# GUCY1A2 (guanylate cyclase) in Macaca fascicularis

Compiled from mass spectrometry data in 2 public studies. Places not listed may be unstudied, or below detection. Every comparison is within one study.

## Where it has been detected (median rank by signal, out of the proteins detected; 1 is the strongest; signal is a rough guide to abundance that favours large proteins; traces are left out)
• cerebral cortex  no. 1300 of 5300 (1 study)
• spinal cord  no. 3000 of 5200 (1 study)

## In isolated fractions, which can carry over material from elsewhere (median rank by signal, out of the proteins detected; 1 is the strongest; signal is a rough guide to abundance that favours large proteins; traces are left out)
• cerebral cortex, synaptosomes  no. 1600 of 7900 (1 study)